Human left atrium versus left ventricle: heart biopsy proteome

Heart muscle biopsies were taken from the left atrium and left ventricle of men undergoing mitral valve replacement surgery. Proteins were digested, fractionated and measured by label-free mass spectrometry, and the atrial biopsies were compared with ventricular ones from the same patients. Atria and ventricles use different isoforms of several contractile proteins, and the atria secrete natriuretic peptides.

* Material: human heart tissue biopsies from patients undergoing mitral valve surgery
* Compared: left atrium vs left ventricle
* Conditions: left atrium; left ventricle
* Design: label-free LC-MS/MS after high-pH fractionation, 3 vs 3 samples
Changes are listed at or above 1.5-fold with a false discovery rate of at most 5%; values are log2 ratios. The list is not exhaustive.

Of 4890 proteins tested, 69 were higher and 60 lower in “left atrium” than in “left ventricle”.

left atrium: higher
* MYL7 (Myosin regulatory light chain 2, atrial isoform) — +5.5, q=0.03
* SFRP1 (Secreted frizzled-related protein 1) — +5.3, q=0.02
* NPPA (Natriuretic peptides A) — +5.1, q=0.03
* MYL4 (Myosin light chain 4) — +4.2, q=0.03
* CAMK1D (Calcium/calmodulin-dependent protein kinase type 1D) — +4.2, q=0.02
* ACAN (Aggrecan core protein) — +3.7, q=0.04
* PI16 (Peptidase inhibitor 16) — +3.6, q=0.04
* DGKZ (Diacylglycerol kinase zeta) — +3.1, q=0.03
* FBLN1 (Fibulin-1) — +3.0, q=0.03
* SPATS2L (SPATS2-like protein) — +3.0, q=0.03
* TMT1B (Thiol S-methyltransferase TMT1B) — +2.8, q=0.03
* CFAP57 (cilia and flagella associated protein 57) — +2.7, q=0.05
* MFAP4 (Microfibril-associated glycoprotein 4) — +2.7, q=0.02
* MYO9B (Unconventional myosin-IXb) — +2.7, q=0.04
* DKK3 (Dickkopf-related protein 3) — +2.6, q=0.003
* EFEMP1 (EGF-containing fibulin-like extracellular matrix protein 1) — +2.5, q=0.04
* QSOX1 (Sulfhydryl oxidase 1) — +2.3, q=0.03
* MYOC (Myocilin) — +2.3, q=0.03
* MYLK (Myosin light chain kinase, smooth muscle) — +2.3, q=0.04
* FN1 (Fibronectin) — +2.1, q=0.04
* ACTN1 (Alpha-actinin-1) — +2.1, q=0.04
* SOD3 (Extracellular superoxide dismutase [Cu-Zn]) — +2.0, q=0.03
* FLNA (Filamin-A) — +2.0, q=0.05
* AOC3 (Amine oxidase [copper-containing] 3) — +2.0, q=0.02
* SERPINF1 (Pigment epithelium-derived factor) — +2.0, q=0.05
* TAGLN (Transgelin) — +1.9, q=0.03
* C1QA (Complement C1q subcomponent subunit A) — +1.9, q=0.04
* FBLN2 (Fibulin-2) — +1.8, q=0.05
* PAM (peptidylglycine alpha-amidating monooxygenase) — +1.8, q=0.04
* ECM1 (Extracellular matrix protein 1) — +1.8, q=0.03
* MAP1B (Microtubule-associated protein 1B) — +1.8, q=0.03
* C1R (complement component 1, r subcomponent) — +1.8, q=0.04
* AC136616.2 — +1.7, q=0.04
* TNXB (Tenascin-X) — +1.7, q=0.03
* SGCE (Epsilon-sarcoglycan) — +1.7, q=0.03
* NES (Nestin) — +1.7, q=0.02
* C7 (Complement component C7) — +1.6, q=0.03
* PRKCD (Protein kinase C delta type) — +1.6, q=0.03
* PRKG1 (cGMP-dependent protein kinase 1) — +1.6, q=0.04
* C1S (Complement C1s subcomponent) — +1.5, q=0.04
* ANG (Angiogenin) — +1.5, q=0.03
* VSNL1 (Visinin-like protein 1) — +1.5, q=0.04
* RARRES2 (Retinoic acid receptor responder protein 2) — +1.5, q=0.03
* GATM (Glycine amidinotransferase, mitochondrial) — +1.4, q=0.05
* PTX3 (Pentraxin-related protein PTX3) — +1.4, q=0.03
* DHRS7B (Dehydrogenase/reductase SDR family member 7B) — +1.4, q=0.04
* ORM2 (Alpha-1-acid glycoprotein 2) — +1.3, q=0.05
* DAB2 (Disabled homolog 2) — +1.3, q=0.05
* CAPG (Macrophage-capping protein) — +1.3, q=0.05
* SERPINA4 (Kallistatin) — +1.3, q=0.05
* PTPRC (Receptor-type tyrosine-protein phosphatase C) — +1.3, q=0.04
* FSTL1 (Follistatin-related protein 1) — +1.3, q=0.03
* MAP1LC3B2/MAP1LC3B (Microtubule-associated protein 1 light chain 3 beta 2) — +1.3, q=0.03
* FNBP4 (Formin-binding protein 4) — +1.3, q=0.05
* MICU1 (Calcium uptake protein 1, mitochondrial) — +1.3, q=0.05
* AGT (Angiotensinogen) — +1.3, q=0.05
* LPP (LIM domain containing preferred translocation partner in lipoma) — +1.2, q=0.05
* ECE1 (Endothelin-converting enzyme 1) — +1.2, q=0.05
* F2 (Prothrombin) — +1.1, q=0.05
* RAB23 (Ras-related protein Rab-23) — +1.1, q=0.05
* MCU (Calcium uniporter protein, mitochondrial) — +1.1, q=0.05
* NRBP1 (Nuclear receptor-binding protein) — +1.1, q=0.04
* RBP4 (Retinol-binding protein 4) — +1.1, q=0.05
* MCAM (Cell surface glycoprotein MUC18) — +1.1, q=0.04
* TMT1A (Thiol S-methyltransferase TMT1A) — +1.0, q=0.05
* PSME4 (Proteasome activator complex subunit 4) — +1.0, q=0.05
* PAWR (PRKC apoptosis WT1 regulator protein) — +1.0, q=0.05
* PRDX1 (Peroxiredoxin-1) — +1.0, q=0.05
* MOGS (mannosyl-oligosaccharide glucosidase) — +0.9, q=0.05

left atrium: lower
* PLIN2 (Perilipin-2) — -5.4, q=0.003
* MYL3 (Myosin light chain 3) — -3.3, q=0.04
* FHL2 (Four and a half LIM domains protein 2) — -3.2, q=0.02
* CPVL (Probable serine carboxypeptidase CPVL) — -3.0, q=0.05
* TGM2 (Protein-glutamine gamma-glutamyltransferase 2) — -2.9, q=0.03
* LPL (lipoprotein lipase) — -2.6, q=0.03
* CTSF (Cathepsin F) — -2.2, q=0.05
* MRPL57 (Large ribosomal subunit protein mL63) — -2.2, q=0.03
* TMEM223 (Transmembrane protein 223) — -2.1, q=0.04
* NGRN (Neugrin) — -2.1, q=0.05
* EPDR1 (Mammalian ependymin-related protein 1) — -1.9, q=0.04
* TMEM65 (Transmembrane protein 65) — -1.9, q=0.03
* ABAT (4-aminobutyrate aminotransferase, mitochondrial) — -1.8, q=0.03
* NDRG4 (Protein NDRG4) — -1.7, q=0.03
* CDH2 (Cadherin-2) — -1.7, q=0.03
* LIMCH1 (LIM and calponin homology domains-containing protein 1) — -1.7, q=0.03
* PLA2G15 (Lysosomal phospholipase A and acyltransferase) — -1.6, q=0.04
* PTPMT1 (Phosphatidylglycerophosphatase and protein-tyrosine phosphatase 1) — -1.6, q=0.04
* LDHD (Probable D-lactate dehydrogenase, mitochondrial) — -1.5, q=0.03
* GCAT (2-amino-3-ketobutyrate coenzyme A ligase, mitochondrial) — -1.5, q=0.05
* CTNNB1 (Catenin beta-1) — -1.5, q=0.03
* GM2A (Ganglioside GM2 activator) — -1.5, q=0.03
* ARSB (Arylsulfatase B) — -1.5, q=0.03
* CTSD (Cathepsin D) — -1.4, q=0.03
* GCSH (Glycine cleavage system H protein, mitochondrial) — -1.4, q=0.03
* MYL2 (Myosin regulatory light chain 2, ventricular/cardiac muscle isoform) — -1.4, q=0.04
* MCCC2 (Methylcrotonoyl-CoA carboxylase beta chain, mitochondrial) — -1.4, q=0.04
* GPT (Alanine aminotransferase 1) — -1.4, q=0.03
* PKIA (cAMP-dependent protein kinase inhibitor alpha) — -1.4, q=0.03
* CTNNA3 (Catenin alpha-3) — -1.4, q=0.05
* F9 (Coagulation factor IX) — -1.3, q=0.03
* MACROD1 (ADP-ribose glycohydrolase MACROD1) — -1.3, q=0.05
* ECHDC2 (Enoyl-CoA hydratase domain-containing protein 2, mitochondrial) — -1.3, q=0.05
* BCKDK (Branched-chain alpha-ketoacid dehydrogenase kinase) — -1.2, q=0.05
* ASAH1 (Acid ceramidase) — -1.2, q=0.03
* RBP7 (Retinoid-binding protein 7) — -1.2, q=0.04
* TRIM63 (E3 ubiquitin-protein ligase TRIM63) — -1.2, q=0.05
* PPT1 (palmitoyl-protein thioesterase 1) — -1.2, q=0.04
* IDH2 (Isocitrate dehydrogenase [NADP], mitochondrial) — -1.2, q=0.03
* LAMTOR2 (Ragulator complex protein LAMTOR2) — -1.1, q=0.04
* AFG3L2 (Mitochondrial inner membrane m-AAA protease component AFG3L2) — -1.1, q=0.05
* PPM1K (Protein phosphatase Mn(2+)-dependent 1K) — -1.1, q=0.05
* CTNNA1 (Catenin alpha-1) — -1.1, q=0.03
* HSDL2 (Hydroxysteroid dehydrogenase-like protein 2) — -1.1, q=0.05
* PFKFB2 (6-phosphofructo-2-kinase/fructose-2,6-bisphosphatase 2) — -1.1, q=0.03
* TJP2 (Tight junction protein 2) — -1.1, q=0.04
* ECI2 (Enoyl-CoA delta isomerase 2) — -1.1, q=0.05
* DCXR (L-xylulose reductase) — -1.1, q=0.05
* PCYT2 (Ethanolamine-phosphate cytidylyltransferase) — -1.1, q=0.04
* DHODH (Dihydroorotate dehydrogenase (quinone), mitochondrial) — -1.0, q=0.04
* RILP (Rab-interacting lysosomal protein) — -1.0, q=0.05
* MLYCD (Malonyl-CoA decarboxylase, mitochondrial) — -1.0, q=0.04
* CYB5R1 (NADH-cytochrome b5 reductase 1) — -1.0, q=0.04
* CMC4 (Cx9C motif-containing protein 4) — -1.0, q=0.04
* GRPEL1 (GrpE protein homolog 1, mitochondrial) — -0.9, q=0.04
* PLCL1 (Inactive phospholipase C-like protein 1) — -0.9, q=0.05
* MRPL55 (Large ribosomal subunit protein mL55) — -0.9, q=0.05
* CKMT2 (Creatine kinase S-type, mitochondrial) — -0.9, q=0.04
* PSAP (Prosaposin) — -0.9, q=0.04
* PKP2 (Plakophilin-2) — -0.8, q=0.05

The atrial isoforms MYL7 and MYL4 and the atrial hormone NPPA are much higher in the atrium, while the ventricular light chains MYL3 and MYL2 are lower, as expected for the two chambers. Secreted and extracellular matrix proteins such as fibulins, MFAP4 and fibronectin are also higher in the atrium, which fits the larger connective-tissue share in atrial wall. All patients had mitral valve disease, which loads and remodels the left atrium, so some differences may reflect disease rather than normal chamber identity.